**APZ42_022182 – Glycine N-methyltransferase, Daphnia magna**

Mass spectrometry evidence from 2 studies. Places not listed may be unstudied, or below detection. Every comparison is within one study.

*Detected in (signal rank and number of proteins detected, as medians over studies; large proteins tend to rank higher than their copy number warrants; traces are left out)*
- whole body | #430 of 4400 (1 study)
- whole organism | #550 of 2300 (1 study)
- gut | #860 of 5000 (1 study)